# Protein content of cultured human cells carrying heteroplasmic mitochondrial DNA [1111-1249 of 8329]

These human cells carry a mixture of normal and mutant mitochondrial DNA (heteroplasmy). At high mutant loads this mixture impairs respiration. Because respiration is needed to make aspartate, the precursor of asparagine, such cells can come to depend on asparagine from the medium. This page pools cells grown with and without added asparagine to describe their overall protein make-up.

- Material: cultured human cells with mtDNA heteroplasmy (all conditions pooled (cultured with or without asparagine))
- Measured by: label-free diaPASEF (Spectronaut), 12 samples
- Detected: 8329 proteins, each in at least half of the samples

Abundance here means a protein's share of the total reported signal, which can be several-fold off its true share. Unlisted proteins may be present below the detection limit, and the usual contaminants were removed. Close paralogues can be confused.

{"Gene": "BAZ1B", "Protein id": "Q9UIG0", "Name": "Tyrosine-protein kinase BAZ1B", "Amount (ppm)": 180}
{"Gene": "AP1M1", "Protein id": "Q9BXS5", "Name": "AP-1 complex subunit mu-1", "Amount (ppm)": 180}
{"Gene": "TICAM2", "Protein id": "Q86XR7", "Name": "TIR domain-containing adapter molecule 2", "Amount (ppm)": 180}
{"Gene": "PSMA2", "Protein id": "P25787", "Name": "Proteasome subunit alpha type-2", "Amount (ppm)": 180}
{"Gene": "TARS1", "Protein id": "P26639", "Name": "Threonine--tRNA ligase 1, cytoplasmic", "Amount (ppm)": 180}
{"Gene": "PPP1R9A", "Protein id": "Q9ULJ8", "Name": "Neurabin-1", "Amount (ppm)": 180}
{"Gene": "CLTB", "Protein id": "P09497", "Name": "Clathrin light chain B", "Amount (ppm)": 180}
{"Gene": "HEL-176", "Protein id": "V9HVZ7", "Name": "Epididymis luminal protein 176", "Amount (ppm)": 180}
{"Gene": "MAP7D1", "Protein id": "Q3KQU3", "Name": "MAP7 domain-containing protein 1", "Amount (ppm)": 180}
{"Gene": "NUP98", "Protein id": "P52948", "Name": "Nuclear pore complex protein Nup98-Nup96", "Amount (ppm)": 180}
{"Gene": "ANO10", "Protein id": "Q9NW15", "Name": "Anoctamin-10", "Amount (ppm)": 180}
{"Gene": "EMC3", "Protein id": "Q9P0I2", "Name": "ER membrane protein complex subunit 3", "Amount (ppm)": 180}
{"Gene": "TGM2", "Protein id": "P21980", "Name": "Protein-glutamine gamma-glutamyltransferase 2", "Amount (ppm)": 180}
{"Gene": "CMPK1", "Protein id": "P30085", "Name": "UMP-CMP kinase", "Amount (ppm)": 180}
{"Gene": "UBA52", "Protein id": "M0R2S1", "Name": "Ubiquitin-60S ribosomal protein L40", "Amount (ppm)": 180}
{"Gene": "CDC5L", "Protein id": "Q99459", "Name": "Cell division cycle 5-like protein", "Amount (ppm)": 180}
{"Gene": "ATP6V1A", "Protein id": "P38606", "Name": "V-type proton ATPase catalytic subunit A", "Amount (ppm)": 180}
{"Gene": "PUM3", "Protein id": "Q15397", "Name": "Pumilio homolog 3", "Amount (ppm)": 180}
{"Gene": "TNPO1", "Protein id": "Q92973", "Name": "Transportin-1", "Amount (ppm)": 180}
{"Gene": "SNRPD1", "Protein id": "P62314", "Name": "Small nuclear ribonucleoprotein Sm D1", "Amount (ppm)": 180}
{"Gene": "LSM2", "Protein id": "Q9Y333", "Name": "U6 snRNA-associated Sm-like protein LSm2", "Amount (ppm)": 180}
{"Gene": "LMAN1", "Protein id": "P49257", "Name": "Protein ERGIC-53", "Amount (ppm)": 180}
{"Gene": "PHLDB2", "Protein id": "Q86SQ0", "Name": "Pleckstrin homology-like domain family B member 2", "Amount (ppm)": 180}
{"Gene": "MRPL1", "Protein id": "Q9BYD6", "Name": "Large ribosomal subunit protein uL1m", "Amount (ppm)": 180}
{"Gene": "FSTL1", "Protein id": "Q12841", "Name": "Follistatin-related protein 1", "Amount (ppm)": 180}
{"Gene": "MAN2A1", "Protein id": "Q16706", "Name": "Alpha-mannosidase 2", "Amount (ppm)": 180}
{"Gene": "hCG_28765", "Protein id": "A0A024R152", "Name": "HCG28765, isoform CRA_b", "Amount (ppm)": 180}
{"Gene": "BUD31", "Protein id": "P41223", "Name": "Protein BUD31 homolog", "Amount (ppm)": 180}
{"Gene": "DPY19L1", "Protein id": "A0A1B0GW05", "Name": "Dpy-19 like C-mannosyltransferase 1", "Amount (ppm)": 180}
{"Gene": "GAR1", "Protein id": "Q9NY12", "Name": "H/ACA ribonucleoprotein complex subunit 1", "Amount (ppm)": 180}
{"Gene": "STX12", "Protein id": "Q86Y82", "Name": "Syntaxin-12", "Amount (ppm)": 180}
{"Gene": "MCM2", "Protein id": "P49736", "Name": "DNA replication licensing factor MCM2", "Amount (ppm)": 180}
{"Gene": "FIP1L1", "Protein id": "Q6UN15", "Name": "Pre-mRNA 3'-end-processing factor FIP1", "Amount (ppm)": 180}
{"Gene": "GNL3", "Protein id": "Q9BVP2", "Name": "Guanine nucleotide-binding protein-like 3", "Amount (ppm)": 180}
{"Gene": "RAB34", "Protein id": "Q9BZG1", "Name": "Ras-related protein Rab-34", "Amount (ppm)": 180}
{"Gene": "NGDN", "Protein id": "Q8NEJ9", "Name": "Neuroguidin", "Amount (ppm)": 180}
{"Gene": "MRPL39", "Protein id": "Q9NYK5", "Name": "Large ribosomal subunit protein mL39", "Amount (ppm)": 180}
{"Gene": "SCCPDH", "Protein id": "Q8NBX0", "Name": "Saccharopine dehydrogenase-like oxidoreductase", "Amount (ppm)": 180}
{"Gene": "GBE1", "Protein id": "Q04446", "Name": "1,4-alpha-glucan-branching enzyme", "Amount (ppm)": 180}
{"Gene": "RAB23", "Protein id": "Q9ULC3", "Name": "Ras-related protein Rab-23", "Amount (ppm)": 180}
{"Gene": "PDIA5", "Protein id": "Q14554", "Name": "Protein disulfide-isomerase A5", "Amount (ppm)": 180}
{"Gene": "NUP155", "Protein id": "O75694", "Name": "Nuclear pore complex protein Nup155", "Amount (ppm)": 180}
{"Gene": "AXL", "Protein id": "P30530", "Name": "Tyrosine-protein kinase receptor UFO", "Amount (ppm)": 180}
{"Gene": "NSUN2", "Protein id": "Q08J23", "Name": "RNA cytosine C(5)-methyltransferase NSUN2", "Amount (ppm)": 180}
{"Gene": "AP2S1", "Protein id": "P53680", "Name": "AP-2 complex subunit sigma", "Amount (ppm)": 180}
{"Gene": "MTX1", "Protein id": "Q13505", "Name": "Metaxin-1", "Amount (ppm)": 180}
{"Gene": "CADM1", "Protein id": "Q9BY67", "Name": "Cell adhesion molecule 1", "Amount (ppm)": 180}
{"Gene": "GATD3", "Protein id": "P0DPI2", "Name": "Glutamine amidotransferase-like class 1 domain-containing protein 3, mitochondrial", "Amount (ppm)": 180}
{"Gene": "CD9", "Protein id": "P21926", "Name": "CD9 antigen", "Amount (ppm)": 180}
{"Gene": "LUZP1", "Protein id": "A0A024RAC0", "Name": "Leucine zipper protein 1, isoform CRA_a", "Amount (ppm)": 180}
{"Gene": "OTUD4", "Protein id": "Q01804", "Name": "OTU domain-containing protein 4", "Amount (ppm)": 180}
{"Gene": "TSR1", "Protein id": "Q2NL82", "Name": "Pre-rRNA-processing protein TSR1 homolog", "Amount (ppm)": 180}
{"Gene": "PDCD6", "Protein id": "O75340", "Name": "Programmed cell death protein 6", "Amount (ppm)": 180}
{"Gene": "ACSL4", "Protein id": "O60488", "Name": "Long-chain-fatty-acid--CoA ligase 4", "Amount (ppm)": 180}
{"Gene": "SEC61A1", "Protein id": "P61619", "Name": "Protein transport protein Sec61 subunit alpha isoform 1", "Amount (ppm)": 180}
{"Gene": "PPIC", "Protein id": "P45877", "Name": "Peptidyl-prolyl cis-trans isomerase C", "Amount (ppm)": 180}
{"Gene": "DNAJC13", "Protein id": "O75165", "Name": "DnaJ homolog subfamily C member 13", "Amount (ppm)": 180}
{"Gene": "ALDH7A1", "Protein id": "P49419", "Name": "Alpha-aminoadipic semialdehyde dehydrogenase", "Amount (ppm)": 180}
{"Gene": "SNRPD2", "Protein id": "P62316", "Name": "Small nuclear ribonucleoprotein Sm D2", "Amount (ppm)": 170}
{"Gene": "TP53BP1", "Protein id": "Q12888", "Name": "TP53-binding protein 1", "Amount (ppm)": 170}
{"Gene": "PPA1", "Protein id": "Q15181", "Name": "Inorganic pyrophosphatase", "Amount (ppm)": 170}
{"Gene": "NPLOC4", "Protein id": "Q8TAT6", "Name": "Nuclear protein localization protein 4 homolog", "Amount (ppm)": 170}
{"Gene": "UBE2K", "Protein id": "P61086", "Name": "Ubiquitin-conjugating enzyme E2 K", "Amount (ppm)": 170}
{"Gene": "RBM8A", "Protein id": "Q9Y5S9", "Name": "RNA-binding protein 8A", "Amount (ppm)": 170}
{"Gene": "TRA2A", "Protein id": "Q13595", "Name": "Transformer-2 protein homolog alpha", "Amount (ppm)": 170}
{"Gene": "DHRS7", "Protein id": "Q9Y394", "Name": "Dehydrogenase/reductase SDR family member 7", "Amount (ppm)": 170}
{"Gene": "ZNF185", "Protein id": "O15231", "Name": "Zinc finger protein 185", "Amount (ppm)": 170}
{"Gene": "MT2A", "Protein id": "P02795", "Name": "Metallothionein-2", "Amount (ppm)": 170}
{"Gene": "BCKDK", "Protein id": "O14874", "Name": "Branched-chain alpha-ketoacid dehydrogenase kinase", "Amount (ppm)": 170}
{"Gene": "STXBP3", "Protein id": "O00186", "Name": "Syntaxin-binding protein 3", "Amount (ppm)": 170}
{"Gene": "SMS", "Protein id": "P52788", "Name": "Spermine synthase", "Amount (ppm)": 170}
{"Gene": "ATP6V1C1", "Protein id": "P21283", "Name": "V-type proton ATPase subunit C 1", "Amount (ppm)": 170}
{"Gene": "HMGN3", "Protein id": "Q15651", "Name": "High mobility group nucleosome-binding domain-containing protein 3", "Amount (ppm)": 170}
{"Gene": "EMG1", "Protein id": "Q92979", "Name": "Ribosomal RNA small subunit methyltransferase NEP1", "Amount (ppm)": 170}
{"Gene": "LNPEP", "Protein id": "Q9UIQ6", "Name": "Leucyl-cystinyl aminopeptidase", "Amount (ppm)": 170}
{"Gene": "ESYT2", "Protein id": "A0FGR8", "Name": "Extended synaptotagmin-2", "Amount (ppm)": 170}
{"Gene": "DNAJA1", "Protein id": "P31689", "Name": "DnaJ homolog subfamily A member 1", "Amount (ppm)": 170}
{"Gene": "USO1", "Protein id": "O60763", "Name": "General vesicular transport factor p115", "Amount (ppm)": 170}
{"Gene": "HSDL2", "Protein id": "Q6YN16", "Name": "Hydroxysteroid dehydrogenase-like protein 2", "Amount (ppm)": 170}
{"Gene": "MRPL40", "Protein id": "Q9NQ50", "Name": "Large ribosomal subunit protein mL40", "Amount (ppm)": 170}
{"Gene": "PSMB5", "Protein id": "P28074", "Name": "Proteasome subunit beta type-5", "Amount (ppm)": 170}
{"Gene": "VPS35", "Protein id": "Q96QK1", "Name": "Vacuolar protein sorting-associated protein 35", "Amount (ppm)": 170}
{"Gene": "LIMA1", "Protein id": "Q9UHB6", "Name": "LIM domain and actin-binding protein 1", "Amount (ppm)": 170}
{"Gene": "HIGD2A", "Protein id": "Q9BW72", "Name": "HIG1 domain family member 2A, mitochondrial", "Amount (ppm)": 170}
{"Gene": "DAP3", "Protein id": "P51398", "Name": "Small ribosomal subunit protein mS29", "Amount (ppm)": 170}
{"Gene": "ECI2", "Protein id": "O75521", "Name": "Enoyl-CoA delta isomerase 2", "Amount (ppm)": 170}
{"Gene": "NAPA", "Protein id": "P54920", "Name": "Alpha-soluble NSF attachment protein", "Amount (ppm)": 170}
{"Gene": "EIF5", "Protein id": "P55010", "Name": "Eukaryotic translation initiation factor 5", "Amount (ppm)": 170}
{"Gene": "LAMB1", "Protein id": "P07942", "Name": "Laminin subunit beta-1", "Amount (ppm)": 170}
{"Gene": "LGMN", "Protein id": "Q99538", "Name": "Legumain", "Amount (ppm)": 170}
{"Gene": "PSMF1", "Protein id": "Q92530", "Name": "Proteasome inhibitor PI31 subunit", "Amount (ppm)": 170}
{"Gene": "RAVER1", "Protein id": "A0A087WZ13", "Name": "Ribonucleoprotein, PTB binding 1", "Amount (ppm)": 170}
{"Gene": "USP39", "Protein id": "Q53GS9", "Name": "Ubiquitin carboxyl-terminal hydrolase 39", "Amount (ppm)": 170}
{"Gene": "TM9SF3", "Protein id": "Q9HD45", "Name": "Transmembrane 9 superfamily member 3", "Amount (ppm)": 170}
{"Gene": "PDCD5", "Protein id": "O14737", "Name": "Programmed cell death protein 5", "Amount (ppm)": 170}
{"Gene": "G6PD", "Protein id": "P11413", "Name": "Glucose-6-phosphate 1-dehydrogenase", "Amount (ppm)": 170}
{"Gene": "SLC7A1", "Protein id": "P30825", "Name": "High affinity cationic amino acid transporter 1", "Amount (ppm)": 170}
{"Gene": "GLIPR2", "Protein id": "Q9H4G4", "Name": "Golgi-associated plant pathogenesis-related protein 1", "Amount (ppm)": 170}
{"Gene": "LIMS1", "Protein id": "P48059", "Name": "LIM and senescent cell antigen-like-containing domain protein 1", "Amount (ppm)": 170}
{"Gene": "SLC25A1", "Protein id": "B4DP62", "Name": "Solute carrier family 25 (Mitochondrial carrier citrate transporter), member 1, isoform CRA_b", "Amount (ppm)": 170}
{"Gene": "GMFB", "Protein id": "P60983", "Name": "Glia maturation factor beta", "Amount (ppm)": 170}
{"Gene": "SEPHS1", "Protein id": "P49903", "Name": "Selenide, water dikinase 1", "Amount (ppm)": 170}
{"Gene": "ADRM1", "Protein id": "Q16186", "Name": "Proteasomal ubiquitin receptor ADRM1", "Amount (ppm)": 170}
{"Gene": "LPCAT2", "Protein id": "Q7L5N7", "Name": "Lysophosphatidylcholine acyltransferase 2", "Amount (ppm)": 160}
{"Gene": "PPT1", "Protein id": "P50897", "Name": "Palmitoyl-protein thioesterase 1", "Amount (ppm)": 160}
{"Gene": "BTF3L4", "Protein id": "Q96K17", "Name": "Transcription factor BTF3 homolog 4", "Amount (ppm)": 160}
{"Gene": "TCERG1", "Protein id": "O14776", "Name": "Transcription elongation regulator 1", "Amount (ppm)": 160}
{"Gene": "VAPB", "Protein id": "O95292", "Name": "Vesicle-associated membrane protein-associated protein B/C", "Amount (ppm)": 160}
{"Gene": "PDS5A", "Protein id": "Q29RF7", "Name": "Sister chromatid cohesion protein PDS5 homolog A", "Amount (ppm)": 160}
{"Gene": "ENO2", "Protein id": "P09104", "Name": "Gamma-enolase", "Amount (ppm)": 160}
{"Gene": "HNRNPLL", "Protein id": "Q8WVV9", "Name": "Heterogeneous nuclear ribonucleoprotein L-like", "Amount (ppm)": 160}
{"Gene": "CUL4B", "Protein id": "Q13620", "Name": "Cullin-4B", "Amount (ppm)": 160}
{"Gene": "RAB8B", "Protein id": "Q92930", "Name": "Ras-related protein Rab-8B", "Amount (ppm)": 160}
{"Gene": "MATN2", "Protein id": "O00339", "Name": "Matrilin-2", "Amount (ppm)": 160}
{"Gene": "UBTF", "Protein id": "P17480", "Name": "Nucleolar transcription factor 1", "Amount (ppm)": 160}
{"Gene": "SDC4", "Protein id": "P31431", "Name": "Syndecan-4", "Amount (ppm)": 160}
{"Gene": "RER1", "Protein id": "O15258", "Name": "Protein RER1", "Amount (ppm)": 160}
{"Gene": "CHP1", "Protein id": "Q99653", "Name": "Calcineurin B homologous protein 1", "Amount (ppm)": 160}
{"Gene": "SAR1A", "Protein id": "Q9NR31", "Name": "Small COPII coat GTPase SAR1A", "Amount (ppm)": 160}
{"Gene": "SRP54", "Protein id": "P61011", "Name": "Signal recognition particle subunit SRP54", "Amount (ppm)": 160}
{"Gene": "SORT1", "Protein id": "Q99523", "Name": "Sortilin", "Amount (ppm)": 160}
{"Gene": "LMO7", "Protein id": "F8J2B5", "Name": "LIM domain only 7 protein", "Amount (ppm)": 160}
{"Gene": "TRIP12", "Protein id": "A0A6Q8PHK0", "Name": "E3 ubiquitin-protein ligase", "Amount (ppm)": 160}
{"Gene": "ADH5", "Protein id": "P11766", "Name": "Alcohol dehydrogenase class-3", "Amount (ppm)": 160}
{"Gene": "RAI14", "Protein id": "Q9P0K7", "Name": "Ankycorbin", "Amount (ppm)": 160}
{"Gene": "CEBPZ", "Protein id": "Q03701", "Name": "CCAAT/enhancer-binding protein zeta", "Amount (ppm)": 160}
{"Gene": "K4EN11", "Protein id": "K4EN11", "Name": "GAPDH", "Amount (ppm)": 160}
{"Gene": "UBAP2L", "Protein id": "Q14157", "Name": "Ubiquitin-associated protein 2-like", "Amount (ppm)": 160}
{"Gene": "GET3", "Protein id": "O43681", "Name": "ATPase GET3", "Amount (ppm)": 160}
{"Gene": "FAT1", "Protein id": "Q14517", "Name": "Protocadherin Fat 1", "Amount (ppm)": 160}
{"Gene": "VTA1", "Protein id": "Q9NP79", "Name": "Vacuolar protein sorting-associated protein VTA1 homolog", "Amount (ppm)": 160}
{"Gene": "COL4A2", "Protein id": "P08572", "Name": "Collagen alpha-2(IV) chain", "Amount (ppm)": 160}
{"Gene": "COPG2", "Protein id": "Q9UBF2", "Name": "Coatomer subunit gamma-2", "Amount (ppm)": 160}
{"Gene": "SP100", "Protein id": "P23497", "Name": "Nuclear autoantigen Sp-100", "Amount (ppm)": 160}
{"Gene": "VPS45", "Protein id": "Q9NRW7", "Name": "Vacuolar protein sorting-associated protein 45", "Amount (ppm)": 160}
{"Gene": "NUP35", "Protein id": "Q8NFH5", "Name": "Nucleoporin NUP35", "Amount (ppm)": 160}
{"Gene": "RPA1", "Protein id": "P27694", "Name": "Replication protein A 70 kDa DNA-binding subunit", "Amount (ppm)": 160}
{"Gene": "SMARCA2", "Protein id": "P51531", "Name": "SWI/SNF-related matrix-associated actin-dependent regulator of chromatin subfamily A member 2", "Amount (ppm)": 160}
{"Gene": "UFD1", "Protein id": "Q92890", "Name": "Ubiquitin recognition factor in ER-associated degradation protein 1", "Amount (ppm)": 160}